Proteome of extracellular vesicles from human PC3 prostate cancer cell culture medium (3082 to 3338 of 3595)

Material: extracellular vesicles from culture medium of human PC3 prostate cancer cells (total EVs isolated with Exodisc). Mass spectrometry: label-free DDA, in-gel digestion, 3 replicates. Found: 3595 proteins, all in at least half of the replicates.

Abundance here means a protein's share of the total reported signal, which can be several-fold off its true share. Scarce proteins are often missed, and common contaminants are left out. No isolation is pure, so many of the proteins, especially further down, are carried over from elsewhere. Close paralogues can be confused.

Gene	Protein	Amount (ppm)	Annotated in
UTP14A	U3 small nucleolar RNA-associated protein 14 homolog A	6.2	nucleus and nucleolus
IDH3G	Isocitrate dehydrogenase [NAD] subunit gamma, mitochondrial	6.2	mitochondrion
HSPA13	Heat shock 70 kDa protein 13	6.2	microsome and endoplasmic reticulum
COG2	Conserved oligomeric Golgi complex subunit 2	6.2	Golgi
DCAF7	DDB1- and CUL4-associated factor 7	6.2	cytoplasm and nucleus
EXOC5	Exocyst complex component 5	6.2	cytoplasm and midbody
YTHDC1	YTH domain-containing protein 1	6.2	nucleus
RAD21	Double-strand-break repair protein rad21 homolog	6.2	nucleus and chromosome
EIF2S3B	Eukaryotic translation initiation factor 2 subunit 3B	6.2	
CAPN5	Calpain-5	6.2	
NTMT1	N-terminal Xaa-Pro-Lys N-methyltransferase 1	6.2	nucleus
RPRD1A	Regulation of nuclear pre-mRNA domain-containing protein 1A	6.2	nucleus
MRPS16	Small ribosomal subunit protein bS16m	6.2	mitochondrion
ERCC2	General transcription and DNA repair factor IIH helicase subunit XPD	6.2	nucleus and cytoplasm
CCDC6	Coiled-coil domain-containing protein 6	6.1	cytoplasm and cytoskeleton
UBR1	E3 ubiquitin-protein ligase UBR1	6.1	cytoplasm and cytosol
AK6	Adenylate kinase isoenzyme 6	6.1	cytoplasm and nucleus
ILK	Scaffold protein ILK	6.1	cell junction and focal adhesion
KDELR2	ER lumen protein-retaining receptor 2	6	endoplasmic reticulum and Golgi
C8orf82	UPF0598 protein C8orf82	6	
ELOVL1	Very long chain fatty acid elongase 1	6	endoplasmic reticulum
LGMN	Legumain	6	lysosome
CHD1L	Chromodomain-helicase-DNA-binding protein 1-like	6	nucleus and chromosome
ARL8A	ADP-ribosylation factor-like protein 8A	6	late endosome membrane and lysosome
CD276	CD276 antigen	5.9	membrane
INTS11	Integrator complex subunit 11	5.9	nucleus and cytoplasm
DHCR24	Delta(24)-sterol reductase	5.9	endoplasmic reticulum and Golgi
ATP6V1H	V-type proton ATPase subunit H	5.9	cytoplasmic vesicle and clathrin-coated vesicle membrane
OTULIN	Ubiquitin thioesterase otulin	5.8	cytoplasm
QDPR	Dihydropteridine reductase	5.8	
BCKDK	Branched-chain alpha-ketoacid dehydrogenase kinase	5.8	mitochondrion
LPIN1	Phosphatidate phosphatase LPIN1	5.8	cytoplasm and cytosol
RELCH	RAB11-binding protein RELCH	5.8	recycling endosome and Golgi
AP1G2	AP-1 complex subunit gamma-like 2	5.8	Golgi and cytoplasmic vesicle membrane
TPBG	Trophoblast glycoprotein	5.8	cell membrane
DDX10	Probable ATP-dependent RNA helicase DDX10	5.8	cytoplasm and nucleus
RABL6	Rab-like protein 6	5.8	cytoplasm and nucleus
MARK2	Serine/threonine-protein kinase MARK2	5.8	cell membrane and cytoplasm
NDUFA6	NADH dehydrogenase [ubiquinone] 1 alpha subcomplex subunit 6	5.7	mitochondrion
DNASE2	Deoxyribonuclease-2-alpha	5.7	lysosome
TYMP	Thymidine phosphorylase	5.7	
GOSR1	Golgi SNAP receptor complex member 1	5.7	Golgi
VKORC1L1	Vitamin K epoxide reductase complex subunit 1-like protein 1	5.7	endoplasmic reticulum
GGT1	Glutathione hydrolase 1 proenzyme	5.7	cell membrane
FN3K	Fructosamine-3-kinase	5.7	
TOR1A	Torsin-1A	5.7	endoplasmic reticulum and nucleus
FARP2	FERM, ARHGEF and pleckstrin domain-containing protein 2	5.7	
ATP2C1	Calcium-transporting ATPase type 2C member 1	5.7	Golgi
PARP9	Protein mono-ADP-ribosyltransferase PARP9	5.7	cytoplasm and cytosol
BCL2L13	Bcl-2-like protein 13	5.7	mitochondrion and nucleus
NDUFA13	NADH dehydrogenase [ubiquinone] 1 alpha subcomplex subunit 13	5.7	mitochondrion and nucleus
DHX37	Probable ATP-dependent RNA helicase DHX37	5.7	nucleus and nucleolus
CLPTM1	Putative lipid scramblase CLPTM1	5.6	membrane
SMNDC1	Survival of motor neuron-related-splicing factor 30	5.6	nucleus and cajal body
PDP1	[Pyruvate dehydrogenase [acetyl-transferring]]-phosphatase 1, mitochondrial	5.6	mitochondrion
WBP2	WW domain-binding protein 2	5.6	cytoplasm and nucleus
PRELID3B	PRELI domain containing protein 3B	5.6	
MVB12A	Multivesicular body subunit 12A	5.6	cytoplasm and nucleus
RAB27B	Ras-related protein Rab-27B	5.6	membrane and late endosome
MRPL9	Large ribosomal subunit protein bL9m	5.6	mitochondrion
AGPAT5	1-acyl-sn-glycerol-3-phosphate acyltransferase epsilon	5.6	endoplasmic reticulum and nucleus
BAIAP2L1	BAR/IMD domain-containing adapter protein 2-like 1	5.5	cytoplasm and cytoskeleton
NDUFA4	Cytochrome c oxidase subunit NDUFA4	5.5	mitochondrion
TRIM3	Tripartite motif-containing protein 3	5.5	cytoplasm and early endosome
MRPS10	Small ribosomal subunit protein uS10m	5.5	mitochondrion
PKP4	Plakophilin-4	5.5	cell junction and desmosome
POF1B	Protein POF1B	5.5	cell junction and tight junction
PCDHGB1	Protocadherin gamma-B1	5.5	cell membrane
SLFN5	Schlafen family member 5	5.5	
EIF4E2	Eukaryotic translation initiation factor 4E type 2	5.5	cytoplasm and p-body
ASAP2	Arf-GAP with SH3 domain, ANK repeat and PH domain-containing protein 2	5.5	cytoplasm and Golgi
GALNT7	N-acetylgalactosaminyltransferase 7	5.5	Golgi
LOXL2	Lysyl oxidase homolog 2	5.4	secreted and extracellular space
DCAF13	DDB1- and CUL4-associated factor 13	5.4	nucleus and nucleolus
MRPL13	Large ribosomal subunit protein uL13m	5.4	mitochondrion
MED17	Mediator of RNA polymerase II transcription subunit 17	5.4	nucleus
GMPR2	GMP reductase 2	5.4	
RNASEH2C	Ribonuclease H2 subunit C	5.4	nucleus
ABI1	Abl interactor 1	5.4	cytoplasm and nucleus
KIF5C	Kinesin heavy chain isoform 5C	5.4	cytoplasm and cytoskeleton
FYCO1	FYVE and coiled-coil domain-containing protein 1	5.3	cytoplasmic vesicle and autophagosome
TDP2	Tyrosyl-DNA phosphodiesterase 2	5.3	nucleus and pml body
RAD23A	UV excision repair protein RAD23 homolog A	5.3	nucleus
POGZ	Pogo transposable element with ZNF domain	5.3	nucleus and chromosome
PYM1	Partner of Y14 and mago	5.3	cytoplasm and nucleus
CNOT7	CCR4-NOT transcription complex subunit 7	5.3	nucleus and cytoplasm
TBC1D8B	TBC1 domain family member 8B	5.2	cytoplasm and cytosol
UTP3	Something about silencing protein 10	5.2	nucleus and nucleolus
OAS3	2'-5'-oligoadenylate synthase 3	5.2	cytoplasm and nucleus
ITGB3	Integrin beta-3	5.2	cell membrane and cell projection
ILKAP	Integrin-linked kinase-associated serine/threonine phosphatase 2C	5.2	cytoplasm
HSDL2	Hydroxysteroid dehydrogenase-like protein 2	5.2	peroxisome and mitochondrion
VPS41	Vacuolar protein sorting-associated protein 41 homolog	5.2	endosome membrane and late endosome membrane
MPHOSPH10	U3 small nucleolar ribonucleoprotein protein MPP10	5.2	nucleus and nucleolus
TRMT6	tRNA (adenine(58)-N(1))-methyltransferase non-catalytic subunit TRM6	5.2	nucleus
PODXL	Podocalyxin	5.2	apical cell membrane and cell projection
B4GALNT4	N-acetyl-beta-glucosaminyl-glycoprotein 4-beta-N-acetylgalactosaminyltransferase 1	5.2	Golgi
CIAO2B	Cytosolic iron-sulfur assembly component 2B	5.1	nucleus and cytoplasm
DDT	D-dopachrome decarboxylase	5.1	cytoplasm
RPAP3	RNA polymerase II-associated protein 3	5.1	
PHF8	Histone lysine demethylase PHF8	5.1	nucleus and nucleolus
DGAT1	Diacylglycerol O-acyltransferase 1	5.1	endoplasmic reticulum
MPC2	Mitochondrial pyruvate carrier 2	5.1	mitochondrion
COX5A	Cytochrome c oxidase subunit 5A, mitochondrial	5.1	mitochondrion
MPDU1	Mannose-P-dolichol utilization defect 1 protein	5.1	membrane
PURB	Transcriptional regulator protein Pur-beta	5.1	nucleus
METTL3	N(6)-adenosine-methyltransferase catalytic subunit METTL3	5.1	nucleus and cytoplasm
UBE2E1	Ubiquitin-conjugating enzyme E2 E1	5	nucleus
ACTR10	Actin-related protein 10	5	cytoplasm and cytoskeleton
SH3GLB2	Endophilin-B2	5	cytoplasm
MMGT1	ER membrane protein complex subunit 5	5	endoplasmic reticulum and Golgi
BASP1	Brain acid soluble protein 1	5	cell membrane and cell projection
MGME1	Mitochondrial genome maintenance exonuclease 1	5	mitochondrion
GTPBP1	GTP-binding protein 1	5	cytoplasm
CNTNAP1	Contactin-associated protein 1	5	membrane and cell junction
EEFSEC	Selenocysteine-specific elongation factor	4.9	cytoplasm and nucleus
LCMT1	Leucine carboxyl methyltransferase 1	4.9	
GUF1	Translation factor GUF1, mitochondrial	4.9	mitochondrion
PGPEP1	Pyroglutamyl-peptidase 1	4.9	cytoplasm
SPRYD4	SPRY domain-containing protein 4	4.9	
BICD2	Protein bicaudal D homolog 2	4.9	Golgi and cytoplasm
MYL12B	Myosin regulatory light chain 12B	4.9	
NAALADL2	Inactive N-acetylated-alpha-linked acidic dipeptidase-like protein 2	4.9	membrane
WDR89	WD repeat-containing protein 89	4.9	
TFPI	Tissue factor pathway inhibitor	4.9	secreted and microsome membrane
GADD45GIP1	Large ribosomal subunit protein mL64	4.9	mitochondrion and nucleus
MVD	Diphosphomevalonate decarboxylase	4.9	cytoplasm
OSGEPL1	tRNA N6-adenosine threonylcarbamoyltransferase, mitochondrial	4.9	mitochondrion
BID	BH3-interacting domain death agonist	4.8	cytoplasm and mitochondrion
NOL9	Polynucleotide 5'-hydroxyl-kinase NOL9	4.8	nucleus and nucleolus
INTS6	Integrator complex subunit 6	4.8	nucleus and chromosome
SCRN3	Secernin-3	4.8	
SLC25A16	Solute carrier family 25 member 16	4.8	mitochondrion
RAB3B	Ras-related protein Rab-3B	4.8	cell membrane and Golgi
ARMC8	Armadillo repeat-containing protein 8	4.7	nucleus and cytoplasm
PFDN2	Prefoldin subunit 2	4.7	nucleus and cytoplasm
LIPA	Lysosomal acid lipase/cholesteryl ester hydrolase	4.7	lysosome
TFIP11	Tuftelin-interacting protein 11	4.7	cytoplasm and nucleus
MOB4	MOB-like protein phocein	4.7	cytoplasm and perinuclear region
COL4A5	Collagen alpha-5(IV) chain	4.7	secreted and extracellular space
NDUFB5	NADH dehydrogenase [ubiquinone] 1 beta subcomplex subunit 5, mitochondrial	4.6	mitochondrion
DDRGK1	DDRGK domain-containing protein 1	4.6	endoplasmic reticulum
MYEF2	Myelin expression factor 2	4.6	nucleus
TAF15	TATA-binding protein-associated factor 2N	4.6	nucleus and cytoplasm
EIF2AK4	eIF-2-alpha kinase GCN2	4.6	cytoplasm
COMMD9	COMM domain-containing protein 9	4.6	nucleus and cytoplasmic vesicle
MGLL	Monoglyceride lipase	4.6	cytoplasm and cytosol
STARD10	START domain-containing protein 10	4.6	cell projection and cilium
ACAP2	Arf-GAP with coiled-coil, ANK repeat and PH domain-containing protein 2	4.6	cell membrane and endosome membrane
UTP18	U3 small nucleolar RNA-associated protein 18 homolog	4.6	nucleus and nucleolus
MOCOS	Molybdenum cofactor sulfurase	4.6	
ELP3	Elongator complex protein 3	4.6	cytoplasm and nucleus
THUMPD1	THUMP domain-containing protein 1	4.6	
ANAPC5	Anaphase-promoting complex subunit 5	4.6	nucleus and cytoplasm
ASCC1	Activating signal cointegrator 1 complex subunit 1	4.6	nucleus
TENM4	Teneurin-4	4.5	cell membrane and cell projection
TAF5	Transcription initiation factor TFIID subunit 5	4.5	nucleus
EDC3	Enhancer of mRNA-decapping protein 3	4.5	cytoplasm and p-body
SLIRP	SRA stem-loop-interacting RNA-binding protein, mitochondrial	4.5	mitochondrion and nucleus
CPPED1	Serine/threonine-protein phosphatase CPPED1	4.5	cytoplasm
RPS4Y1	Small ribosomal subunit protein eS4, Y isoform 1	4.5	
PNN	Pinin	4.5	nucleus and cell junction
ZC3H11A	Zinc finger CCCH domain-containing protein 11A	4.5	nucleus
CDK17	Cyclin-dependent kinase 17	4.5	
PAM	Peptidyl-glycine alpha-amidating monooxygenase	4.5	cytoplasmic vesicle and secretory vesicle membrane
NHP2	H/ACA ribonucleoprotein complex subunit 2	4.5	nucleus and nucleolus
NUDT1	Oxidized purine nucleoside triphosphate hydrolase	4.5	cytoplasm and cytosol
SNX18	Sorting nexin-18	4.5	endomembrane system and endosome membrane
RBM8A	RNA-binding protein 8A	4.4	nucleus and cytoplasm
OCRL	Inositol polyphosphate 5-phosphatase OCRL	4.4	cytoplasmic vesicle and phagosome membrane
SEH1L	Nucleoporin SEH1	4.4	chromosome and centromere
DCUN1D5	DCN1-like protein 5	4.4	nucleus and cytoplasm
SRRM2	Serine/arginine repetitive matrix protein 2	4.4	nucleus
SUN1	SUN domain-containing protein 1	4.4	nucleus
ARSA	Arylsulfatase A	4.4	endoplasmic reticulum and lysosome
PANX1	Pannexin-1	4.3	cell membrane and endoplasmic reticulum
TMEM30A	Cell cycle control protein 50A	4.3	membrane and cell membrane
INTS13	Integrator complex subunit 13	4.3	nucleus and cytoplasm
STARD3NL	STARD3 N-terminal-like protein	4.3	late endosome membrane
NPEPL1	Probable aminopeptidase NPEPL1	4.3	
NSUN4	5-cytosine rRNA methyltransferase NSUN4	4.3	mitochondrion
YIPF2	Protein YIPF2	4.3	Golgi and late endosome membrane
ARFGAP1	ADP-ribosylation factor GTPase-activating protein 1	4.3	cytoplasm and Golgi
PPIL3	Peptidyl-prolyl cis-trans isomerase-like 3	4.3	
SERPINI1	Neuroserpin	4.3	secreted and cytoplasmic vesicle
PSEN2	Presenilin-2	4.3	endoplasmic reticulum and Golgi
PPFIBP1	Liprin-beta-1	4.2	cytoplasm and cell cortex
ARIH1	E3 ubiquitin-protein ligase ARIH1	4.2	cytoplasm and nucleus
NDUFA12	NADH dehydrogenase [ubiquinone] 1 alpha subcomplex subunit 12	4.2	mitochondrion
DDX28	Probable ATP-dependent RNA helicase DDX28	4.2	nucleus and mitochondrion
PTK2B	Protein-tyrosine kinase 2-beta	4.2	cytoplasm and perinuclear region
CSTF2T	Cleavage stimulation factor subunit 2 tau variant	4.2	nucleus
SEPTIN3	Neuronal-specific septin-3	4.2	cytoplasm and cytoskeleton
DHX38	Pre-mRNA-splicing factor ATP-dependent RNA helicase PRP16	4.2	nucleus
RPS6KB1	Ribosomal protein S6 kinase beta-1	4.2	synapse and synaptosome
VTI1B	Vesicle transport through interaction with t-SNAREs homolog 1B	4.2	early endosome membrane and late endosome membrane
HOGA1	4-hydroxy-2-oxoglutarate aldolase, mitochondrial	4.2	mitochondrion
HSDL1	Inactive hydroxysteroid dehydrogenase-like protein 1	4.2	mitochondrion
FHOD1	FH1/FH2 domain-containing protein 1	4.2	cytoplasm and cytoskeleton
GTF3C4	General transcription factor 3C polypeptide 4	4.1	nucleus
CASP6	Caspase-6	4.1	cytoplasm and nucleus
PXN	Paxillin	4.1	cytoplasm and cytoskeleton
MIDEAS	Mitotic deacetylase-associated SANT domain protein	4.1	nucleus
TNS3	Tensin-3	4.1	cell junction and focal adhesion
PNPLA2	Patatin-like phospholipase domain-containing protein 2	4.1	lipid droplet and cell membrane
NT5C3A	Cytosolic 5'-nucleotidase 3A	4.1	cytoplasm and endoplasmic reticulum
TM7SF2	Delta(14)-sterol reductase TM7SF2	4.1	microsome membrane and endoplasmic reticulum
ASCC2	Activating signal cointegrator 1 complex subunit 2	4.1	nucleus
WDR48	WD repeat-containing protein 48	4.1	nucleus and cytoplasm
SETD7	Histone-lysine N-methyltransferase SETD7	4	nucleus and chromosome
NFIC	Nuclear factor 1 C-type	4	nucleus
NUDT3	Diphosphoinositol polyphosphate phosphohydrolase 1	4	cytoplasm and nucleus
NUCKS1	Nuclear ubiquitous casein and cyclin-dependent kinase substrate 1	4	nucleus and chromosome
SEC14L2	SEC14-like protein 2	4	cytoplasm and nucleus
GGA1	ADP-ribosylation factor-binding protein GGA1	4	Golgi and endosome membrane
COX11	Cytochrome c oxidase assembly protein COX11, mitochondrial	4	mitochondrion
PPIG	Peptidyl-prolyl cis-trans isomerase G	4	nucleus
TOMM34	Mitochondrial import receptor subunit TOM34	3.9	cytoplasm and mitochondrion
PIN1	Peptidyl-prolyl cis-trans isomerase NIMA-interacting 1	3.9	nucleus and cytoplasm
UGGT2	UDP-glucose:glycoprotein glucosyltransferase 2	3.9	endoplasmic reticulum
ABCB10	ATP-binding cassette sub-family B member 10, mitochondrial	3.9	mitochondrion
ENTPD5	Nucleoside diphosphate phosphatase ENTPD5	3.9	endoplasmic reticulum and secreted
THYN1	Thymocyte nuclear protein 1	3.9	nucleus
AFG2A	ATPase family gene 2 protein homolog A	3.9	cytoplasm and mitochondrion
NTPCR	Cancer-related nucleoside-triphosphatase	3.9	
HERC4	Probable E3 ubiquitin-protein ligase HERC4	3.9	cytoplasm and cytosol
BDH2	Dehydrogenase/reductase SDR family member 6	3.9	cytoplasm
SNTB1	Beta-1-syntrophin	3.9	cell membrane and sarcolemma
CROT	Peroxisomal carnitine O-octanoyltransferase	3.9	peroxisome
IMPA2	Inositol monophosphatase 2	3.8	cytoplasm
CSNK1G3	Casein kinase I isoform gamma-3	3.8	cytoplasm
CEP170	Centrosomal protein of 170 kDa	3.8	cytoplasm and cytoskeleton
FOXRED1	FAD-dependent oxidoreductase domain-containing protein 1	3.8	mitochondrion
SRR	Serine racemase	3.8	
PRRC2B	Protein PRRC2B	3.8	
PFKFB3	6-phosphofructo-2-kinase/fructose-2,6-bisphosphatase 3	3.8	
AGPAT1	1-acyl-sn-glycerol-3-phosphate acyltransferase alpha	3.8	endoplasmic reticulum
DDX31	ATP-dependent DNA helicase DDX31	3.8	nucleus and nucleolus
MRPS17	Small ribosomal subunit protein uS17m	3.8	mitochondrion
CSTF2	Cleavage stimulation factor subunit 2	3.8	nucleus
SSH3	Protein phosphatase Slingshot homolog 3	3.7	cytoplasm and cytoskeleton
PDCL3	Phosducin-like protein 3	3.7	cytoplasm and perinuclear region
PLPP1	Phospholipid phosphatase 1	3.7	cell membrane and apical cell membrane
CELF1	CUGBP Elav-like family member 1	3.7	nucleus and cytoplasm
TOM1	Target of Myb1 membrane trafficking protein	3.7	cytoplasm and endosome membrane
STK3	Serine/threonine-protein kinase 3	3.7	cytoplasm and nucleus
FOXA1	Hepatocyte nuclear factor 3-alpha	3.7	nucleus
COMTD1	Catechol O-methyltransferase domain-containing protein 1	3.7	membrane
EIPR1	EARP and GARP complex-interacting protein 1	3.7	Golgi
DIS3L2	DIS3-like exonuclease 2	3.7	cytoplasm and p-body
VRK1	Serine/threonine-protein kinase VRK1	3.7	nucleus and cytoplasm
INTS2	Integrator complex subunit 2	3.7	nucleus and cytoplasm
AARSD1	Alanyl-tRNA editing protein Aarsd1	3.7	cytoplasm
CALM3	Calmodulin-3	3.7	cytoplasm and cytoskeleton
PATJ	InaD-like protein	3.7	cell junction and tight junction
RRP1B	Ribosomal RNA processing protein 1 homolog B	3.6	nucleus and nucleolus
TACC1	Transforming acidic coiled-coil-containing protein 1	3.6	cytoplasm and nucleus